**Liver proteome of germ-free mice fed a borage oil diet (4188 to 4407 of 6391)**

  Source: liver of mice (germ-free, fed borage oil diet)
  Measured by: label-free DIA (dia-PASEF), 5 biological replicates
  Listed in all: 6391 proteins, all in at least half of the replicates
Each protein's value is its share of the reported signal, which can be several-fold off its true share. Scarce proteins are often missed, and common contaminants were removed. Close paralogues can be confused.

{"rank": 4188, "gene": "Uevld", "abundance (ppm)": 8}
{"rank": 4189, "gene": "Gmfg", "abundance (ppm)": 8}
{"rank": 4190, "gene": "B4gat1", "abundance (ppm)": 8}
{"rank": 4191, "gene": "Tyms", "abundance (ppm)": 8}
{"rank": 4192, "gene": "Mcm3", "abundance (ppm)": 8}
{"rank": 4193, "gene": "Sh3pxd2a", "abundance (ppm)": 8}
{"rank": 4194, "gene": "Nol7", "abundance (ppm)": 8}
{"rank": 4195, "gene": "Cog8", "abundance (ppm)": 8}
{"rank": 4196, "gene": "Rab3gap2", "abundance (ppm)": 8}
{"rank": 4197, "gene": "Rcor1", "abundance (ppm)": 8}
{"rank": 4198, "gene": "Hint3", "abundance (ppm)": 8}
{"rank": 4199, "gene": "Rabgef1", "abundance (ppm)": 8}
{"rank": 4200, "gene": "Riok3", "abundance (ppm)": 8}
{"rank": 4201, "gene": "Txndc11", "abundance (ppm)": 8}
{"rank": 4202, "gene": "Lyz2", "abundance (ppm)": 8}
{"rank": 4203, "gene": "Atp6v0a1", "abundance (ppm)": 8}
{"rank": 4204, "gene": "Hikeshi", "abundance (ppm)": 8}
{"rank": 4205, "gene": "Pfn2", "abundance (ppm)": 8}
{"rank": 4206, "gene": "Sub1", "abundance (ppm)": 8}
{"rank": 4207, "gene": "Prpf38a", "abundance (ppm)": 8}
{"rank": 4208, "gene": "Ptpn12", "abundance (ppm)": 7.9}
{"rank": 4209, "gene": "Pycr2", "abundance (ppm)": 7.9}
{"rank": 4210, "gene": "Col6a6", "abundance (ppm)": 7.9}
{"rank": 4211, "gene": "Lrch1", "abundance (ppm)": 7.9}
{"rank": 4212, "gene": "Ctps1", "abundance (ppm)": 7.9}
{"rank": 4213, "gene": "Dmac2l", "abundance (ppm)": 7.9}
{"rank": 4214, "gene": "F12", "abundance (ppm)": 7.9}
{"rank": 4215, "gene": "Gnaq", "abundance (ppm)": 7.9}
{"rank": 4216, "gene": "Clasp1", "abundance (ppm)": 7.9}
{"rank": 4217, "gene": "Churc1", "abundance (ppm)": 7.9}
{"rank": 4218, "gene": "Bnip3", "abundance (ppm)": 7.9}
{"rank": 4219, "gene": "Trmt2a", "abundance (ppm)": 7.9}
{"rank": 4220, "gene": "Surf1", "abundance (ppm)": 7.9}
{"rank": 4221, "gene": "Nrf1", "abundance (ppm)": 7.9}
{"rank": 4222, "gene": "Morf4l2", "abundance (ppm)": 7.9}
{"rank": 4223, "gene": "Ctdsp1", "abundance (ppm)": 7.9}
{"rank": 4224, "gene": "Spta1", "abundance (ppm)": 7.9}
{"rank": 4225, "gene": "Taok1", "abundance (ppm)": 7.9}
{"rank": 4226, "gene": "Patj", "abundance (ppm)": 7.9}
{"rank": 4227, "gene": "Abhd3", "abundance (ppm)": 7.9}
{"rank": 4228, "gene": "Brix1", "abundance (ppm)": 7.9}
{"rank": 4229, "gene": "Abcc3", "abundance (ppm)": 7.9}
{"rank": 4230, "gene": "Cd163", "abundance (ppm)": 7.9}
{"rank": 4231, "gene": "Plekhm1", "abundance (ppm)": 7.9}
{"rank": 4232, "gene": "Tubg1", "abundance (ppm)": 7.9}
{"rank": 4233, "gene": "Znf622", "abundance (ppm)": 7.9}
{"rank": 4234, "gene": "Rraga", "abundance (ppm)": 7.9}
{"rank": 4235, "gene": "Ddx20", "abundance (ppm)": 7.9}
{"rank": 4236, "gene": "C8b", "abundance (ppm)": 7.9}
{"rank": 4237, "gene": "Farp2", "abundance (ppm)": 7.9}
{"rank": 4238, "gene": "Mtmr14", "abundance (ppm)": 7.8}
{"rank": 4239, "gene": "P01665", "abundance (ppm)": 7.8}
{"rank": 4240, "gene": "Armh3", "abundance (ppm)": 7.8}
{"rank": 4241, "gene": "Igfals", "abundance (ppm)": 7.8}
{"rank": 4242, "gene": "Exd2", "abundance (ppm)": 7.8}
{"rank": 4243, "gene": "Mtch1", "abundance (ppm)": 7.8}
{"rank": 4244, "gene": "Dpm3", "abundance (ppm)": 7.8}
{"rank": 4245, "gene": "Tma7", "abundance (ppm)": 7.8}
{"rank": 4246, "gene": "Neu1", "abundance (ppm)": 7.8}
{"rank": 4247, "gene": "Npl", "abundance (ppm)": 7.8}
{"rank": 4248, "gene": "Rnf31", "abundance (ppm)": 7.8}
{"rank": 4249, "gene": "Bloc1s1", "abundance (ppm)": 7.8}
{"rank": 4250, "gene": "Vta1", "abundance (ppm)": 7.8}
{"rank": 4251, "gene": "Pmvk", "abundance (ppm)": 7.8}
{"rank": 4252, "gene": "Epdr1", "abundance (ppm)": 7.8}
{"rank": 4253, "gene": "Ipo4", "abundance (ppm)": 7.8}
{"rank": 4254, "gene": "Brd4", "abundance (ppm)": 7.8}
{"rank": 4255, "gene": "Tat", "abundance (ppm)": 7.8}
{"rank": 4256, "gene": "Ttc4", "abundance (ppm)": 7.8}
{"rank": 4257, "gene": "Phka1", "abundance (ppm)": 7.8}
{"rank": 4258, "gene": "Slc25a4", "abundance (ppm)": 7.8}
{"rank": 4259, "gene": "Gtf3c4", "abundance (ppm)": 7.8}
{"rank": 4260, "gene": "Zfyve16", "abundance (ppm)": 7.8}
{"rank": 4261, "gene": "Gvin1", "abundance (ppm)": 7.7}
{"rank": 4262, "gene": "Gabarap", "abundance (ppm)": 7.7}
{"rank": 4263, "gene": "Fbxw5", "abundance (ppm)": 7.7}
{"rank": 4264, "gene": "Rngtt", "abundance (ppm)": 7.7}
{"rank": 4265, "gene": "Lrrfip2", "abundance (ppm)": 7.7}
{"rank": 4266, "gene": "Scarb1", "abundance (ppm)": 7.7}
{"rank": 4267, "gene": "Dgat1", "abundance (ppm)": 7.7}
{"rank": 4268, "gene": "Slx9", "abundance (ppm)": 7.7}
{"rank": 4269, "gene": "Pex10", "abundance (ppm)": 7.7}
{"rank": 4270, "gene": "Fmod", "abundance (ppm)": 7.7}
{"rank": 4271, "gene": "Nedd1", "abundance (ppm)": 7.7}
{"rank": 4272, "gene": "Was", "abundance (ppm)": 7.7}
{"rank": 4273, "gene": "Pus7", "abundance (ppm)": 7.7}
{"rank": 4274, "gene": "Rnf135", "abundance (ppm)": 7.7}
{"rank": 4275, "gene": "Naa30", "abundance (ppm)": 7.7}
{"rank": 4276, "gene": "Brms1", "abundance (ppm)": 7.7}
{"rank": 4277, "gene": "Dnajb2", "abundance (ppm)": 7.7}
{"rank": 4278, "gene": "Exoc4", "abundance (ppm)": 7.7}
{"rank": 4279, "gene": "Ints5", "abundance (ppm)": 7.7}
{"rank": 4280, "gene": "Tmx2", "abundance (ppm)": 7.7}
{"rank": 4281, "gene": "Pawr", "abundance (ppm)": 7.7}
{"rank": 4282, "gene": "Lrch4", "abundance (ppm)": 7.7}
{"rank": 4283, "gene": "P01878", "abundance (ppm)": 7.7}
{"rank": 4284, "gene": "Taf12", "abundance (ppm)": 7.7}
{"rank": 4285, "gene": "Mios", "abundance (ppm)": 7.7}
{"rank": 4286, "gene": "Cfp", "abundance (ppm)": 7.7}
{"rank": 4287, "gene": "Fbln1", "abundance (ppm)": 7.7}
{"rank": 4288, "gene": "Rab8b", "abundance (ppm)": 7.7}
{"rank": 4289, "gene": "Rrp9", "abundance (ppm)": 7.6}
{"rank": 4290, "gene": "Tmed1", "abundance (ppm)": 7.6}
{"rank": 4291, "gene": "Fkbpl", "abundance (ppm)": 7.6}
{"rank": 4292, "gene": "Ndrg3", "abundance (ppm)": 7.6}
{"rank": 4293, "gene": "Gfap", "abundance (ppm)": 7.6}
{"rank": 4294, "gene": "Camp", "abundance (ppm)": 7.6}
{"rank": 4295, "gene": "Tm9sf4", "abundance (ppm)": 7.6}
{"rank": 4296, "gene": "Ilrun", "abundance (ppm)": 7.6}
{"rank": 4297, "gene": "Gle1", "abundance (ppm)": 7.6}
{"rank": 4298, "gene": "Gsdme", "abundance (ppm)": 7.6}
{"rank": 4299, "gene": "Lamb2", "abundance (ppm)": 7.6}
{"rank": 4300, "gene": "Ankrd46", "abundance (ppm)": 7.6}
{"rank": 4301, "gene": "Mbd2", "abundance (ppm)": 7.6}
{"rank": 4302, "gene": "Ifi211", "abundance (ppm)": 7.6}
{"rank": 4303, "gene": "Eif4g3", "abundance (ppm)": 7.6}
{"rank": 4304, "gene": "Dhps", "abundance (ppm)": 7.6}
{"rank": 4305, "gene": "Stradb", "abundance (ppm)": 7.6}
{"rank": 4306, "gene": "Thy1", "abundance (ppm)": 7.6}
{"rank": 4307, "gene": "Hk3", "abundance (ppm)": 7.6}
{"rank": 4308, "gene": "Pros1", "abundance (ppm)": 7.6}
{"rank": 4309, "gene": "Eepd1", "abundance (ppm)": 7.6}
{"rank": 4310, "gene": "Scaf4", "abundance (ppm)": 7.6}
{"rank": 4311, "gene": "Q9D7E4", "abundance (ppm)": 7.6}
{"rank": 4312, "gene": "Gpn2", "abundance (ppm)": 7.6}
{"rank": 4313, "gene": "Fam210a", "abundance (ppm)": 7.6}
{"rank": 4314, "gene": "Uqcc2", "abundance (ppm)": 7.6}
{"rank": 4315, "gene": "Exoc5", "abundance (ppm)": 7.6}
{"rank": 4316, "gene": "Fra10ac1", "abundance (ppm)": 7.6}
{"rank": 4317, "gene": "Nlrx1", "abundance (ppm)": 7.6}
{"rank": 4318, "gene": "Sp100", "abundance (ppm)": 7.6}
{"rank": 4319, "gene": "Nup93", "abundance (ppm)": 7.6}
{"rank": 4320, "gene": "Evl", "abundance (ppm)": 7.6}
{"rank": 4321, "gene": "Mvk", "abundance (ppm)": 7.5}
{"rank": 4322, "gene": "Dbr1", "abundance (ppm)": 7.5}
{"rank": 4323, "gene": "Med10", "abundance (ppm)": 7.5}
{"rank": 4324, "gene": "Gucy1a1", "abundance (ppm)": 7.5}
{"rank": 4325, "gene": "Trub2", "abundance (ppm)": 7.5}
{"rank": 4326, "gene": "Stx16", "abundance (ppm)": 7.5}
{"rank": 4327, "gene": "Ibtk", "abundance (ppm)": 7.5}
{"rank": 4328, "gene": "Sptlc2", "abundance (ppm)": 7.5}
{"rank": 4329, "gene": "Pdlim2", "abundance (ppm)": 7.5}
{"rank": 4330, "gene": "Bnip3l", "abundance (ppm)": 7.5}
{"rank": 4331, "gene": "Lpin3", "abundance (ppm)": 7.5}
{"rank": 4332, "gene": "Vav2", "abundance (ppm)": 7.5}
{"rank": 4333, "gene": "Rlig1", "abundance (ppm)": 7.5}
{"rank": 4334, "gene": "Ccz1", "abundance (ppm)": 7.5}
{"rank": 4335, "gene": "Fig4", "abundance (ppm)": 7.5}
{"rank": 4336, "gene": "Dph2", "abundance (ppm)": 7.5}
{"rank": 4337, "gene": "Mtss1", "abundance (ppm)": 7.5}
{"rank": 4338, "gene": "Ncbp3", "abundance (ppm)": 7.5}
{"rank": 4339, "gene": "Tdrd7", "abundance (ppm)": 7.4}
{"rank": 4340, "gene": "Sik3", "abundance (ppm)": 7.4}
{"rank": 4341, "gene": "Wdr55", "abundance (ppm)": 7.4}
{"rank": 4342, "gene": "Secisbp2l", "abundance (ppm)": 7.4}
{"rank": 4343, "gene": "Ubr3", "abundance (ppm)": 7.4}
{"rank": 4344, "gene": "Cops7b", "abundance (ppm)": 7.4}
{"rank": 4345, "gene": "Xrn1", "abundance (ppm)": 7.4}
{"rank": 4346, "gene": "Nmt2", "abundance (ppm)": 7.4}
{"rank": 4347, "gene": "Nup98", "abundance (ppm)": 7.4}
{"rank": 4348, "gene": "Cog6", "abundance (ppm)": 7.4}
{"rank": 4349, "gene": "Spryd7", "abundance (ppm)": 7.4}
{"rank": 4350, "gene": "Tbc1d17", "abundance (ppm)": 7.4}
{"rank": 4351, "gene": "Ugt3a1", "abundance (ppm)": 7.4}
{"rank": 4352, "gene": "Vps52", "abundance (ppm)": 7.4}
{"rank": 4353, "gene": "Trim32", "abundance (ppm)": 7.4}
{"rank": 4354, "gene": "Rbsn", "abundance (ppm)": 7.4}
{"rank": 4355, "gene": "Ppil4", "abundance (ppm)": 7.4}
{"rank": 4356, "gene": "Rpf2", "abundance (ppm)": 7.4}
{"rank": 4357, "gene": "Lcat", "abundance (ppm)": 7.4}
{"rank": 4358, "gene": "Utp18", "abundance (ppm)": 7.4}
{"rank": 4359, "gene": "Nudt1", "abundance (ppm)": 7.4}
{"rank": 4360, "gene": "Mta3", "abundance (ppm)": 7.4}
{"rank": 4361, "gene": "Fbln5", "abundance (ppm)": 7.4}
{"rank": 4362, "gene": "Fndc3b", "abundance (ppm)": 7.4}
{"rank": 4363, "gene": "Carm1", "abundance (ppm)": 7.4}
{"rank": 4364, "gene": "Atrx", "abundance (ppm)": 7.4}
{"rank": 4365, "gene": "Sfr1", "abundance (ppm)": 7.4}
{"rank": 4366, "gene": "Ncf2", "abundance (ppm)": 7.3}
{"rank": 4367, "gene": "Camsap3", "abundance (ppm)": 7.3}
{"rank": 4368, "gene": "Armc6", "abundance (ppm)": 7.3}
{"rank": 4369, "gene": "Icam1", "abundance (ppm)": 7.3}
{"rank": 4370, "gene": "Rgl3", "abundance (ppm)": 7.3}
{"rank": 4371, "gene": "Nectin3", "abundance (ppm)": 7.3}
{"rank": 4372, "gene": "Dph1", "abundance (ppm)": 7.3}
{"rank": 4373, "gene": "Lrch3", "abundance (ppm)": 7.3}
{"rank": 4374, "gene": "Prpf6", "abundance (ppm)": 7.3}
{"rank": 4375, "gene": "Pi4kb", "abundance (ppm)": 7.3}
{"rank": 4376, "gene": "Nktr", "abundance (ppm)": 7.3}
{"rank": 4377, "gene": "Sult1e1", "abundance (ppm)": 7.3}
{"rank": 4378, "gene": "Pafah1b3", "abundance (ppm)": 7.3}
{"rank": 4379, "gene": "Lclat1", "abundance (ppm)": 7.3}
{"rank": 4380, "gene": "Nbr1", "abundance (ppm)": 7.3}
{"rank": 4381, "gene": "Nfkb2", "abundance (ppm)": 7.3}
{"rank": 4382, "gene": "Hsdl1", "abundance (ppm)": 7.3}
{"rank": 4383, "gene": "Ppfia2", "abundance (ppm)": 7.3}
{"rank": 4384, "gene": "H1-1", "abundance (ppm)": 7.3}
{"rank": 4385, "gene": "Map7d1", "abundance (ppm)": 7.3}
{"rank": 4386, "gene": "C1qb", "abundance (ppm)": 7.3}
{"rank": 4387, "gene": "Ninj1", "abundance (ppm)": 7.3}
{"rank": 4388, "gene": "Trappc11", "abundance (ppm)": 7.3}
{"rank": 4389, "gene": "Dock9", "abundance (ppm)": 7.3}
{"rank": 4390, "gene": "Kpna6", "abundance (ppm)": 7.3}
{"rank": 4391, "gene": "Cpsf1", "abundance (ppm)": 7.3}
{"rank": 4392, "gene": "Pde8a", "abundance (ppm)": 7.3}
{"rank": 4393, "gene": "Csf1r", "abundance (ppm)": 7.3}
{"rank": 4394, "gene": "Trappc9", "abundance (ppm)": 7.3}
{"rank": 4395, "gene": "Ilf2", "abundance (ppm)": 7.3}
{"rank": 4396, "gene": "Scoc", "abundance (ppm)": 7.3}
{"rank": 4397, "gene": "Tpd52l1", "abundance (ppm)": 7.3}
{"rank": 4398, "gene": "Gucy1b1", "abundance (ppm)": 7.2}
{"rank": 4399, "gene": "N4bp2l1", "abundance (ppm)": 7.2}
{"rank": 4400, "gene": "Tcf25", "abundance (ppm)": 7.2}
{"rank": 4401, "gene": "Nrp1", "abundance (ppm)": 7.2}
{"rank": 4402, "gene": "Ralgapb", "abundance (ppm)": 7.2}
{"rank": 4403, "gene": "Aftph", "abundance (ppm)": 7.2}
{"rank": 4404, "gene": "Bpnt2", "abundance (ppm)": 7.2}
{"rank": 4405, "gene": "Bpgm", "abundance (ppm)": 7.2}
{"rank": 4406, "gene": "Galnt2", "abundance (ppm)": 7.2}
{"rank": 4407, "gene": "Fastkd2", "abundance (ppm)": 7.2}